**Homo sapiens RPP38 – Ribonuclease P protein subunit p38 [P78345] (entries 1 to 191 of 382)**

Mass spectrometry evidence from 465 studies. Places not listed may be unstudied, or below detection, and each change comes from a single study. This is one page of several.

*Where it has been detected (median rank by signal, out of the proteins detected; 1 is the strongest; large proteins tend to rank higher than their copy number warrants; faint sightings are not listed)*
cancer cell lines [#960 of 7300 (1 study)]
OV81.2 cells [#1200 of 7200 (1 study)]
JSQ-3 cells [#960 of 3300 (1 study)]
MDA-MB-231-LM2 cells [#1300 of 5600 (1 study)]
choroid plexus organoids [#1500 of 6300 (1 study)]
SCC61 cells [#1100 of 3300 (1 study)]
CD4+ CAR-T cells [#1400 of 5100 (1 study)]
SQ20B cells [#1100 of 3200 (1 study)]
BT-474 cells [#1500 of 6100 (3 studies, 1400 to 3200)]
SK-BR-3 cells [#1500 of 5600 (1 study)]
Flp-In T-REx 293 cells [#1900 of 8300 (1 study)]
OV231 cells [#1800 of 7200 (1 study)]
SUM159PT cells [#1700 of 5600 (4 studies, 760 to 3200)]
Merkel cell carcinoma xenograft tumor (Homo sapiens with Mus musculus) [#2500 of 11000 (1 study)]
22Rv1 cells [#2000 of 6700 (3 studies, 960 to 2600)]
NCI-H929 cells [#2300 of 8500 (1 study)]
HEK293A cells [#1600 of 4400 (1 study)]
dermal lymphatic endothelial cells [#1700 of 4600 (1 study)]
bone marrow plasma cells [#2000 of 5900 (1 study)]
iPSC-derived midbrain progenitor cells [#2100 of 6700 (1 study)]
PSN1 cells [#2400 of 8900 (1 study)]
KM12SM cells [#2100 of 6700 (1 study)]
HEK293T cells (Homo sapiens with Severe acute respiratory syndrome coronavirus 2) [#1900 of 5200 (1 study)]
T cells [#1900 of 5400 (1 study)]
LNCaP cells [#2100 of 6100 (6 studies, 340 to 3700)]
KMS-34 cells [#1900 of 4700 (1 study)]
KM12C cells [#2200 of 6800 (1 study)]
dermal fibroblasts [#2200 of 6400 (3 studies, 1500 to 3600)]
MEL202 R625G-DEG cells [#2400 of 7900 (1 study)]
CD4+ T cells [#2400 of 7700 (1 study)]
glioma stem cells [#2600 of 8500 (2 studies, 890 to 4300)]
BE(2)-C cells [#2500 of 7400 (1 study)]
lymphoma cell lines [#2800 of 9100 (1 study)]
melanoma cells [#2500 of 7400 (1 study)]
PEO1 cells [#2300 of 6300 (1 study)]
OCI-AML3 cells [#1600 of 2900 (1 study)]
VL-17A cells [#2300 of 6100 (1 study)]
A549 cells (Homo sapiens with Simian adenovirus Y25 with Severe acute respiratory syndrome coronavirus 2) [#2400 of 6400 (1 study)]
KM12 cells [#2500 of 6700 (1 study)]
HT-1080 cells [#2700 of 8200 (3 studies, 2400 to 3000)]
cultured cancer cells [#2800 of 8300 (1 study)]
mobilized peripheral blood CD34+ cells [#2800 of 8300 (1 study)]
OVCAR-3 cells [#2900 of 8700 (2 studies, 2000 to 3700)]
MDA-MB-435 cells [#1400 of 2000 (1 study)]
AGS cells [#2300 of 5300 (3 studies, 2200 to 3100)]
MEG-01 cells [#2700 of 7400 (1 study)]
KCNR cells [#3000 of 8700 (1 study)]
KYSE-270 cells [#2900 of 8300 (1 study)]
MFM223 and MDA-MB-231 cells [#2600 of 6900 (1 study)]
H441 cells [#2800 of 7700 (2 studies, 2000 to 3600)]
HFFF2 cells (Homo sapiens with Human betaherpesvirus 5) [#2600 of 6800 (1 study)]
jejunal enteroids [#2600 of 6700 (1 study)]
OE33 cells [#2400 of 5500 (1 study)]
iPSC-derived neurons [#2900 of 8100 (3 studies, 2900 to 5600)]
MCF10A cells [#2800 of 7200 (5 studies, 1100 to 4500)]
Ishikawa cells [#2700 of 6800 (1 study)]
fibroblasts (Homo sapiens with Human betaherpesvirus 5) [#2700 of 6900 (1 study)]
LS180 cells [#3400 of 11000 (1 study)]
AC16 cells [#2700 of 6500 (2 studies, 1200 to 4200)]
NCI-H1568 cells [#2800 of 7200 (1 study)]
prostate tumor orthograft (Homo sapiens with Mus musculus) [#1700 of 2700 (1 study)]
endothelial colony forming cells [#3100 of 8300 (1 study)]
A549 cells (Homo sapiens with Influenza A virus) [#2900 of 7100 (4 studies, 2500 to 4200)]
leukemic stem/progenitor cells [#3000 of 7800 (1 study)]
SEM cells [#3100 of 8100 (1 study)]
DLD-1 cells [#3200 of 8900 (3 studies, 2900 to 3200)]
induced pluripotent stem cells [#3000 of 7800 (11 studies, middle half 2600 to 3400)]
colon cancer cells [#2700 of 6100 (1 study)]
RPMI-8226 cells [#2700 of 6200 (2 studies, 1900 to 3500)]
prostate cancer cells [#3400 of 9600 (1 study)]
HK-2 cells (Homo sapiens with Severe acute respiratory syndrome coronavirus 2) [#2300 of 4300 (1 study)]
DU145 cells [#2700 of 6200 (2 studies, 2200 to 3300)]
iPSC-derived dopaminergic neurons [#3300 of 8800 (1 study)]
SW1463 cells [#3300 of 8600 (1 study)]
iPSC-derived endothelial cells [#2900 of 6700 (1 study)]
HaCaT cells (Homo sapiens with Human alphaherpesvirus 1) [#2700 of 5800 (1 study)]
MCF-7 cells [#3000 of 7000 (14 studies, middle half 2600 to 3400)]
lung adenocarcinoma cells [#3000 of 7100 (2 studies, 1700 to 4300)]
D283 Med cells [#3500 of 9600 (1 study)]
HCT116 cells [#2900 of 6700 (17 studies, middle half 2700 to 3100)]
nasal mucosa [#2300 of 4000 (1 study)]
U-87 MG cells [#3300 of 7900 (2 studies, 2700 to 3800)]
RKO cells [#3000 of 6500 (6 studies, 2300 to 3700)]
embryoid bodies [#3200 of 7200 (1 study)]
SK-MEL-2 cells [#3000 of 6600 (1 study)]
trophectoderm-like cells [#3500 of 8600 (1 study)]
SU.86.86 cells [#3300 of 7900 (1 study)]
293T cells (Homo sapiens with Severe acute respiratory syndrome coronavirus 2) [#3300 of 7600 (1 study)]
HEK293 cells [#3200 of 7100 (29 studies, middle half 2600 to 3700)]
HCT-15 cells [#2800 of 5400 (1 study)]
HEK293T cells [#3000 of 6300 (26 studies, middle half 2000 to 3400)]
293T cells [#3300 of 7600 (1 study)]
Kasumi-1 cells [#2700 of 5200 (2 studies, 2000 to 3500)]
COR-L24 cells [#3500 of 8500 (1 study)]
MD55A3 cells [#3300 of 7700 (1 study)]
K562 cells [#3100 of 6600 (12 studies, middle half 2900 to 3500)]
MIA PaCa-2 cells [#3000 of 6100 (7 studies, 2700 to 4000)]
HT-29 cells [#3500 of 8300 (4 studies, 2900 to 3800)]
Panc-1 cells [#3300 of 7200 (4 studies, 2900 to 4000)]
A549-hACE2 cells [#3200 of 6700 (1 study)]
A2780 cells [#3400 of 7600 (2 studies, 3000 to 3800)]
BxPC-3 cells [#2200 of 3400 (2 studies, 2200 to 2300)]
MDA-MB-231 cells [#3100 of 6200 (13 studies, middle half 2900 to 4000)]
embryonic stem cells [#3300 of 7200 (5 studies, 2500 to 4800)]
A549-hACE2 cells (Homo sapiens with Severe acute respiratory syndrome coronavirus 2) [#3200 of 6700 (1 study)]
Caco-2 cells (Homo sapiens with Severe acute respiratory syndrome coronavirus 2) [#3100 of 6100 (2 studies, 2500 to 3700)]
EA.hy926 cells [#3500 of 7900 (2 studies, 3300 to 3700)]
pluripotent stem cells [#3000 of 5600 (1 study)]
A549 cells [#3400 of 7300 (18 studies, middle half 3000 to 4000)]
HEK293 Flp-In cells [#3600 of 8400 (1 study)]
A375R cells [#3000 of 5600 (1 study)]
hESC-derived organoids [#3400 of 7200 (1 study)]
JJN-3 cells [#3700 of 8400 (1 study)]
EGI-1 cells [#3000 of 5800 (1 study)]
foreskin fibroblasts [#3400 of 7200 (1 study)]
pancreatic cancer cells [#3400 of 7000 (2 studies, 2400 to 4400)]
A549-ACE2 cells [#3100 of 5700 (2 studies, 3000 to 3100)]
MAST109 cells [#3800 of 8700 (1 study)]
Huh7 cells (Homo sapiens with Severe acute respiratory syndrome coronavirus 2) [#3100 of 5900 (2 studies, 2700 to 3500)]
lentoid bodies [#3800 of 8700 (1 study)]
HFFF2 cells [#3300 of 6700 (1 study)]
HMy2.C1R cells [#3600 of 7700 (1 study)]
BLM cells [#3600 of 7700 (1 study)]
SK-N-BE(2) cells [#3400 of 6800 (2 studies, 3000 to 3800)]
brain endothelial cells [#3800 of 8500 (1 study)]
THP-1 macrophages (Homo sapiens with Vaccinia virus) [#3500 of 7200 (1 study)]
kidney endothelial cells [#3800 of 8500 (1 study)]
HAP1 cells [#3500 of 7100 (10 studies, middle half 3200 to 3900)]
HaCaT cells [#3800 of 8400 (3 studies, 2900 to 4500)]
QBI-293 cells [#3500 of 7000 (1 study)]
neural stem cells [#3800 of 8400 (2 studies, 3200 to 4400)]
lung endothelial cells [#3800 of 8500 (1 study)]
iPSC-derived astrocytes [#3400 of 6900 (3 studies, 3000 to 3500)]
aortic endothelial cells [#3900 of 8600 (1 study)]
ovarian clear cell carcinoma cells [#3300 of 6100 (1 study)]
HepG2 cells [#3700 of 7800 (12 studies, middle half 3300 to 3900)]
SCC13 cells [#2800 of 4400 (1 study)]
Jurkat cells [#3500 of 7100 (8 studies, middle half 3000 to 4000)]
colorectal cancer organoids [#3400 of 6300 (2 studies, 2700 to 4000)]
tonsil [#3000 of 5000 (1 study)]
neural progenitor cells [#3600 of 7300 (3 studies, 3500 to 4500)]
SW480 cells [#3500 of 6900 (7 studies, 2300 to 3800)]
HFFF-TERT fibroblasts (Homo sapiens with Human betaherpesvirus 5) [#3500 of 7000 (2 studies, 2300 to 4800)]
PC-3 cells [#3600 of 7200 (6 studies, 1300 to 4800)]
gastric cancer cell lines [#3700 of 7500 (1 study)]
SW620 cells [#3500 of 6800 (3 studies, 2000 to 4000)]
THP-1 macrophages [#3400 of 6300 (2 studies)]
NCI-H660 cells [#4100 of 9500 (1 study)]
AC16 cells (Homo sapiens with Severe acute respiratory syndrome coronavirus 2) [#2800 of 4400 (1 study)]
valve interstitial cells [#3700 of 7600 (1 study)]
MV4-11 cells [#3300 of 6000 (5 studies, 1200 to 3900)]
Calu-3 cells [#3700 of 7400 (2 studies, 3600 to 3900)]
T-REx-293 cells [#4100 of 8900 (1 study)]
breast tumor [#3000 of 4700 (2 studies, 2600 to 3300)]
liver endothelial cells [#4000 of 8400 (1 study)]
OCI-Ly1 cells [#3900 of 7900 (1 study)]
JeKo-1 cells [#3200 of 5500 (1 study)]
differentiated neural progenitor cells [#3300 of 5900 (1 study)]
Caco-2 cells [#3400 of 6000 (4 studies, 2800 to 3800)]
N/TERT-1 keratinocytes [#3600 of 6900 (1 study)]
BT-20 cells [#3900 of 8100 (1 study)]
OPM-2 cells [#3900 of 8100 (1 study)]
A549-ACE2 cells (Homo sapiens with Severe acute respiratory syndrome coronavirus 2) [#3100 of 5200 (3 studies, 2900 to 3300)]
LP-1 cells [#3900 of 8100 (1 study)]
LM2 cells [#3800 of 7400 (1 study)]
MM.1S cells [#3400 of 5900 (5 studies, 2400 to 4100)]
1321N1 cells [#4600 of 11000 (1 study)]
Mast97 cells [#4100 of 8700 (1 study)]
Calu-3 cells (Homo sapiens with Severe acute respiratory syndrome coronavirus 2) [#3800 of 7500 (2 studies, 3700 to 3900)]
HUVEC [#3800 of 7500 (4 studies, 3200 to 3800)]
NB1 cells [#4000 of 8300 (2 studies, 3900 to 4100)]
MOLM-13 cells [#3800 of 7600 (2 studies, 3700 to 4000)]
NCI-H2030 cells [#3500 of 6200 (1 study)]
1BR3-hTERT cells [#3800 of 7400 (1 study)]
TT cells [#4000 of 8100 (1 study)]
germinal vesicle oocytes [#3400 of 6000 (1 study)]
GSC456 glioblastoma stem cells [#3700 of 7000 (1 study)]
fibroblasts [#3700 of 7200 (2 studies, 3700 to 3800)]
skin tumor [#3600 of 6500 (1 study)]
T47D cells [#3400 of 5900 (3 studies, 1500 to 4600)]
Hs 578T cells [#3300 of 5600 (2 studies, 3000 to 3600)]
OVSAHO cells [#3100 of 5000 (1 study)]
143B cells [#3000 of 4500 (1 study)]
hepatic stellate cells [#3600 of 6400 (1 study)]
BT-549 cells [#3800 of 7200 (2 studies, 3200 to 4400)]
A549 cells (Homo sapiens with Influenza B virus) [#3300 of 5300 (1 study)]
brain microvascular endothelial cells [#3300 of 5300 (3 studies, 2600 to 4800)]
urothelial cells (Homo sapiens with BK polyomavirus) [#3900 of 7500 (1 study)]
A549 cells (Homo sapiens with Severe acute respiratory syndrome coronavirus 2) [#3500 of 6000 (2 studies, 2200 to 4800)]
patient-derived tumoroids [#3700 of 6600 (1 study)]
mesangial cells [#3700 of 6800 (1 study)]